## Homo sapiens SYCP2L, Synaptonemal complex protein 2-like

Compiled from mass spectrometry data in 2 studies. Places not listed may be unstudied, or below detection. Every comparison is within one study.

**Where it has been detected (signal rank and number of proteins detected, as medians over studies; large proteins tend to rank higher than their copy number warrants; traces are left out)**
iPSC-derived neural stem cells; rank 370 of 1500 (1 study)
iPSC-derived neural stem cells (Homo sapiens with Dengue virus); rank 930 of 1500 (1 study)
iPSC-derived neural stem cells (Homo sapiens with Zika virus); rank 1000 of 1500 (1 study)

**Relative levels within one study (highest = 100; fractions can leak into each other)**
COG-LL-402h cells 100, Kasumi-2 cells 78, COG-LL-355h cells 21, MOLT-4 cells 17, down to TANOUE cells 8